== PA14_44130 Putative exonuclease in Pseudomonas aeruginosa ==

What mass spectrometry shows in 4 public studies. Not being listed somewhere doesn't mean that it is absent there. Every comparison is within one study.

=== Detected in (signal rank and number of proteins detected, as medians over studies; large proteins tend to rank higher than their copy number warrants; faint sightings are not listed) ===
  cultured cells  #1900 of 2800 (3 studies, 1500 to 3100)

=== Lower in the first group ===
  nutrient-replete growth vs 48 h nitrogen starvation, in Pseudomonas aeruginosa UCBPP-PA14 cells in MOPS minimal medium: 4.3x (n=4)
  10 h vs 1 h of growth, in Pseudomonas aeruginosa PA14 liquid cultures: 1.8x (n=4)